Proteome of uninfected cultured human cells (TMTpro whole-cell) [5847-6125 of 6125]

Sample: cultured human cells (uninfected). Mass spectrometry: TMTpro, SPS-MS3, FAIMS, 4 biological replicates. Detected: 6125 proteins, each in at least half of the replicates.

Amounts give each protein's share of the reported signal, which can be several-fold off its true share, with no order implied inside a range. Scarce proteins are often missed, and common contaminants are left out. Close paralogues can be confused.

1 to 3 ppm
gene_name	name
ABRAXAS1	BRCA1-A complex subunit Abraxas 1
ADCK1	AarF domain-containing protein kinase 1
AKNA	Microtubule organization protein AKNA
ANKRD28	Serine/threonine-protein phosphatase 6 regulatory ankyrin repeat subunit A
AP5Z1	AP-5 complex subunit zeta-1
ARG2	Arginase-2, mitochondrial
ARMC5	Armadillo repeat-containing protein 5
ATP23	Mitochondrial inner membrane protease ATP23 homolog
AZI2	5-azacytidine-induced protein 2
BBC3	Bcl-2-binding component 3, isoforms 1/2
BICRA	BRD4-interacting chromatin-remodeling complex-associated protein
BLTP1	Bridge-like lipid transfer protein family member 1
C2CD3	C2 domain-containing protein 3
C3orf33	Protein C3orf33
CCDC117	Coiled-coil domain-containing protein 117
CCDC34	Coiled-coil domain-containing protein 34
CCDC61	Centrosomal protein CCDC61
CD63	CD63 antigen
CD81	CD81 antigen
CELSR2	Cadherin EGF LAG seven-pass G-type receptor 2
CENPI	Centromere protein I
CEP192	Centrosomal protein of 192 kDa
CHSY1	Chondroitin sulfate synthase 1
CLTCL1	Clathrin heavy chain 2
COQ4	Ubiquinone biosynthesis protein COQ4 homolog, mitochondrial
DCAF4	DDB1- and CUL4-associated factor 4
DIS3L	DIS3-like exonuclease 1
DNAJB6/DNAJB8	DnaJ homolog subfamily B member 6
DROSHA	Ribonuclease 3
DSC2	Desmocollin-2
ELK1	ETS domain-containing protein Elk-1
ELL2	RNA polymerase II elongation factor ELL2
EP400P1	Putative EP400-like protein
FANCF	Fanconi anemia group F protein
FANCM	Fanconi anemia group M protein
FEM1B	Protein fem-1 homolog B
FERMT1	Fermitin family homolog 1
GNPAT	Dihydroxyacetone phosphate acyltransferase
GOLGA7	Golgin subfamily A member 7
HAUS5	HAUS augmin-like complex subunit 5
HERC4	Probable E3 ubiquitin-protein ligase HERC4
HPS5	BLOC-2 complex member HPS5
IFRD2	Interferon-related developmental regulator 2
IPPK	Inositol-pentakisphosphate 2-kinase
ITSN1	Intersectin-1
KATNBL1	KATNB1-like protein 1
KCTD15	BTB/POZ domain-containing protein KCTD15
KDM4B	Lysine-specific demethylase 4B
KDM4C	Lysine-specific demethylase 4C
KIAA1217	Sickle tail protein homolog
KIFAP3	Kinesin-associated protein 3
L3MBTL3	Lethal(3)malignant brain tumor-like protein 3
LRP11	Low-density lipoprotein receptor-related protein 11
LRP8	Low-density lipoprotein receptor-related protein 8
MAP3K1	Mitogen-activated protein kinase kinase kinase 1
MB21D2	Nucleotidyltransferase MB21D2
MBTPS1	Membrane-bound transcription factor site-1 protease
MED13L	Mediator of RNA polymerase II transcription subunit 13-like
MED7	Mediator of RNA polymerase II transcription subunit 7
MEX3B	RNA-binding protein MEX3B
MLYCD	Malonyl-CoA decarboxylase, mitochondrial
MSL2	E3 ubiquitin-protein ligase MSL2
MSLN	Mesothelin
MYH10	Myosin-10
MYL6B	Myosin light chain 6B
NCKIPSD	NCK-interacting protein with SH3 domain
NDUFAF7	Protein arginine methyltransferase NDUFAF7, mitochondrial
NEDD4L	E3 ubiquitin-protein ligase NEDD4-like
NF1	Neurofibromin
PCID2	PCI domain-containing protein 2
PDE4DIP	Myomegalin
PI4KA	Phosphatidylinositol 4-kinase alpha
PLXDC2	Plexin domain-containing protein 2
POLR2M	DNA-directed RNA polymerase II subunit GRINL1A
PPP2CB	Serine/threonine-protein phosphatase 2A catalytic subunit beta isoform
PPRC1	Peroxisome proliferator-activated receptor gamma coactivator-related protein 1
PSRC1	Proline/serine-rich coiled-coil protein 1
PTGR3	Prostaglandin reductase 3
RALGAPA1	Ral GTPase-activating protein subunit alpha-1
RBBP8	DNA endonuclease RBBP8
RBM41	RNA-binding protein 41
REX1BD	Required for excision 1-B domain-containing protein
RFTN1	Raftlin
RNF34	E3 ubiquitin-protein ligase RNF34
RNF5	E3 ubiquitin-protein ligase RNF5
SACS	Sacsin
SDCCAG8	Serologically defined colon cancer antigen 8
SECISBP2L	Selenocysteine insertion sequence-binding protein 2-like
SLC25A20	Mitochondrial carnitine/acylcarnitine carrier protein
SLC25A25	Mitochondrial adenyl nucleotide antiporter SLC25A25
SLC6A15	Sodium-dependent neutral amino acid transporter B(0)AT2
SLCO4A1	Solute carrier organic anion transporter family member 4A1
SMURF2	E3 ubiquitin-protein ligase SMURF2
SNAP47	Synaptosomal-associated protein 47
SNAPC4	snRNA-activating protein complex subunit 4
SP110	Sp110 nuclear body protein
SPHK1	Sphingosine kinase 1
SPRYD4	SPRY domain-containing protein 4
SPTBN5	Spectrin beta chain, non-erythrocytic 5
STC2	Stanniocalcin-2
STXBP5	Syntaxin-binding protein 5
SYDE1	Rho GTPase-activating protein SYDE1
TAB2	TGF-beta-activated kinase 1 and MAP3K7-binding protein 2
TCHP	Trichoplein keratin filament-binding protein
TM7SF3	Transmembrane 7 superfamily member 3
TMEM115	Transmembrane protein 115
TMEM131L	Transmembrane protein 131-like
TRADD	Tumor necrosis factor receptor type 1-associated DEATH domain protein
TRAPPC12	Trafficking protein particle complex subunit 12
TRIM36	E3 ubiquitin-protein ligase TRIM36
TRIM37	E3 ubiquitin-protein ligase TRIM37
TRMO	tRNA (adenine(37)-N6)-methyltransferase
TROAP	Tastin
TTC38	Tetratricopeptide repeat protein 38
TTLL5	Tubulin polyglutamylase TTLL5
TUT4	Terminal uridylyltransferase 4
UBE2J1	Ubiquitin-conjugating enzyme E2 J1
UBE3C	Ubiquitin-protein ligase E3C
USP16	Ubiquitin carboxyl-terminal hydrolase 16
UVSSA	UV-stimulated scaffold protein A
VPS16	Vacuolar protein sorting-associated protein 16 homolog
WDR47	WD repeat-containing protein 47
WDR62	WD repeat-containing protein 62
ZBTB38	Zinc finger and BTB domain-containing protein 38
ZBTB4	Zinc finger and BTB domain-containing protein 4
ZFAND6	AN1-type zinc finger protein 6
ZFYVE27	Protrudin
ZKSCAN2	Zinc finger protein with KRAB and SCAN domains 2
ZNF275	Zinc finger protein 275
ZNF436	Zinc finger protein 436
ZNF564	Zinc finger protein 564
ZNF584	Zinc finger protein 584
ZNF70	Zinc finger protein 70

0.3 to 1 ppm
gene	name
ACAD11	Acyl-CoA dehydrogenase family member 11
AFG1L	AFG1-like ATPase
AMACR	Alpha-methylacyl-CoA racemase
ARHGAP26	Rho GTPase-activating protein 26
AVL9	Late secretory pathway protein AVL9 homolog
B9D1	B9 domain-containing protein 1
BATF3	Basic leucine zipper transcriptional factor ATF-like 3
BIRC6	Dual E2 ubiquitin-conjugating enzyme/E3 ubiquitin-protein ligase BIRC6
BMP5	Bone morphogenetic protein 5
BMP6	Bone morphogenetic protein 6
BNIP3	BCL2/adenovirus E1B 19 kDa protein-interacting protein 3
BRWD3	Bromodomain and WD repeat-containing protein 3
C4B/C4A	Complement C4-B
CAMKMT	Calmodulin-lysine N-methyltransferase
CCSAP	Centriole, cilia and spindle-associated protein
CEP68	Centrosomal protein of 68 kDa
CEP83	Centrosomal protein of 83 kDa
CREB5	Cyclic AMP-responsive element-binding protein 5
CSGALNACT1	Chondroitin sulfate N-acetylgalactosaminyltransferase 1
DHX40	Probable ATP-dependent RNA helicase DHX40
DNAJC4	DnaJ homolog subfamily C member 4
EFNB2	Ephrin-B2
EIF2AK4	eIF-2-alpha kinase GCN2
EPHB2	Ephrin type-B receptor 2
EPS8L1	Epidermal growth factor receptor kinase substrate 8-like protein 1
FAM193B	Protein FAM193B
FKRP	Ribitol 5-phosphate transferase FKRP
GALNT10	Polypeptide N-acetylgalactosaminyltransferase 10
GET1	Guided entry of tail-anchored proteins factor 1
GLMP	Glycosylated lysosomal membrane protein
GPATCH2	G patch domain-containing protein 2
GRAMD4	GRAM domain-containing protein 4
GSTZ1	Maleylacetoacetate isomerase
HEATR6	HEAT repeat-containing protein 6
HMGCL	Hydroxymethylglutaryl-CoA lyase, mitochondrial
HOXC5	Homeobox protein Hox-C5
HYCC2	Hyccin 2
HYI	Putative hydroxypyruvate isomerase
ICAM5	Intercellular adhesion molecule 5
IMPACT	Protein IMPACT
ITM2B	Integral membrane protein 2B
KIZ	Centrosomal protein kizuna
KLF10	Krueppel-like factor 10
KLHL15	Kelch-like protein 15
MIIP	Migration and invasion-inhibitory protein
MMAA	Methylmalonic aciduria type A protein, mitochondrial
MSANTD3	Myb/SANT-like DNA-binding domain-containing protein 3
MSANTD7	Myb/SANT-like DNA-binding domain-containing protein 7
MTBP	Mdm2-binding protein
MTHFD2L	Bifunctional methylenetetrahydrofolate dehydrogenase/cyclohydrolase 2, mitochondrial
MTRF1	Peptide chain release factor 1, mitochondrial
NBPF3/NBPF10/NBPF20/…	NBPF family member NBPF3
NDUFA3	NADH dehydrogenase [ubiquinone] 1 alpha subcomplex subunit 3
NDUFB2	NADH dehydrogenase [ubiquinone] 1 beta subcomplex subunit 2, mitochondrial
NEK9	Serine/threonine-protein kinase Nek9
NICOL1	NELL2-interacting cell ontogeny regulator 1
NIN	Ninein
NR1H2	Oxysterols receptor LXR-beta
NRIP1	Nuclear receptor-interacting protein 1
OSBPL5	Oxysterol-binding protein-related protein 5
PCDH7	Protocadherin-7
PECR	Peroxisomal trans-2-enoyl-CoA reductase
PGS1	CDP-diacylglycerol--glycerol-3-phosphate 3-phosphatidyltransferase, mitochondrial
PLAU	Urokinase-type plasminogen activator
POLQ	DNA polymerase theta
PPP2R2D	Serine/threonine-protein phosphatase 2A 55 kDa regulatory subunit B delta isoform
PRDM2	PR domain zinc finger protein 2
PRKAR2B	cAMP-dependent protein kinase type II-beta regulatory subunit
PRMT6	Protein arginine N-methyltransferase 6
PROS1	Vitamin K-dependent protein S
PROSER3	Proline and serine rich 3
PTOV1	Prostate tumor-overexpressed gene 1 protein
RAB5IF	GEL complex subunit OPTI
RHOBTB3	Rho-related BTB domain-containing protein 3
RMDN2	Regulator of microtubule dynamics protein 2
SCAP	Sterol regulatory element-binding protein cleavage-activating protein
SCAPER	S phase cyclin A-associated protein in the endoplasmic reticulum
SEC14L1	SEC14-like protein 1
SFMBT1	Scm-like with four MBT domains protein 1
SIRPA	Tyrosine-protein phosphatase non-receptor type substrate 1
SIRT7	NAD-dependent protein deacetylase sirtuin-7
SLC7A11	Cystine/glutamate transporter
SP140L/SP140	Nuclear body protein SP140-like protein
SPOCK1	Testican-1
SRGAP1	SLIT-ROBO Rho GTPase-activating protein 1
SS18L1	Calcium-responsive transactivator
STK35	Serine/threonine-protein kinase 35
TCIM	Transcriptional and immune response regulator
TEDC1	Tubulin epsilon and delta complex protein 1
TEDC2	Tubulin epsilon and delta complex protein 2
TENM2	Teneurin-2
TENM3	Teneurin-3
TENT2	Poly(A) RNA polymerase GLD2
TFE3	Transcription factor E3
TP53I3	Quinone oxidoreductase PIG3
TPST2	Protein-tyrosine sulfotransferase 2
TRAM1	Translocating chain-associated membrane protein 1
TRIM7	E3 ubiquitin-protein ligase TRIM7
TTC19	Tetratricopeptide repeat protein 19, mitochondrial
TXNDC11	Thioredoxin domain-containing protein 11
UQCC4	Ubiquinol-cytochrome c reductase complex assembly factor 4
VGLL4	Transcription cofactor vestigial-like protein 4
WASF2	Actin-binding protein WASF2
ZBTB40	Zinc finger and BTB domain-containing protein 40
ZCCHC4	rRNA N(6)-adenosine-methyltransferase ZCCHC4
ZDHHC20	Palmitoyltransferase ZDHHC20
ZNF205	Transcriptional repressor RHIT
ZNF696	Zinc finger protein 696

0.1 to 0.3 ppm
gene	protein
ANO8	Anoctamin-8
BANP	Protein BANP
CDK17	Cyclin-dependent kinase 17
CETN3	Centrin-3
CTSK	Cathepsin K
EEIG2	EEIG family member 2
EOLA2/EOLA1	Protein EOLA2
FAM185A	Protein FAM185A
FBXL4	F-box/LRR-repeat protein 4
KDM6B	Lysine-specific demethylase 6B
LNPK	Endoplasmic reticulum junction formation protein lunapark
LTBP4	Latent-transforming growth factor beta-binding protein 4
MUL1	Mitochondrial ubiquitin ligase activator of NFKB 1
NRP2	Neuropilin-2
OBSL1	Obscurin-like protein 1
OGFOD3	2-oxoglutarate and iron-dependent oxygenase domain-containing protein 3
PEDS1	Plasmanylethanolamine desaturase 1
PIGO	GPI ethanolamine phosphate transferase 3, catalytic subunit
RELL1	RELT-like protein 1
SLC25A28	Mitoferrin-2
SNAP25	Synaptosomal-associated protein 25
TERF1	Telomeric repeat-binding factor 1
TIMM17A	Mitochondrial import inner membrane translocase subunit Tim17-A
TUBGCP6	Gamma-tubulin complex component 6
VWA5A	von Willebrand factor A domain-containing protein 5A
WHR1	Winged helix repair factor 1
ZNF469	Zinc finger protein 469
ZNF524	Zinc finger protein 524
ZNF746/ZNF212	Zinc finger protein 746

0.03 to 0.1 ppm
gene	description
ADM	Pro-adrenomedullin
BORCS7	BLOC-1-related complex subunit 7
FRS2	Fibroblast growth factor receptor substrate 2
HLA-G	HLA class I histocompatibility antigen, alpha chain G
HNRNPCL3/HNRNPCL4	Heterogeneous nuclear ribonucleoprotein C-like 3
MRPL36	Large ribosomal subunit protein bL36m
PTDSS1	Phosphatidylserine synthase 1
TPBG	Trophoblast glycoprotein
TRPM7	Transient receptor potential cation channel subfamily M member 7